# Signal transducing adapter molecule 1 (stam-1), Caenorhabditis elegans

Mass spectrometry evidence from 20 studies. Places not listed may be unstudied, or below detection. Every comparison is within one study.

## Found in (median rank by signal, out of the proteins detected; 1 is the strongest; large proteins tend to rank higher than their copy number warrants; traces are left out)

dauer larva; rank 1400 of 3100 (1 study)
whole organism; rank 1700 of 4100 (6 studies, 1600 to 2800)
gravid adult; rank 1600 of 3400 (1 study)
embryo; rank 1200 of 1900 (1 study)
young adult; rank 2200 of 5200 (2 studies, 1900 to 2400)
whole body; rank 2300 of 5200 (4 studies, 2000 to 3500)
larva; rank 1900 of 3300 (1 study)
whole animal; rank 2600 of 5200 (2 studies, 2200 to 3000)
L4 larva; rank 3100 of 6000 (1 study)

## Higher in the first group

day 5 vs day 1 of adulthood, wild type — whole adult C. elegans worms — 1.7-fold (n=4)
day 15 vs day 1 of adulthood, wild type — whole adult C. elegans worms — 2.1-fold (n=4)

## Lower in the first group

added Sip1 vs no added chaperone — insoluble fraction of lysate from non-synchronized hsp-17 deletion Caenorhabditis elegans heated at 37 °C — 2-fold (n=4)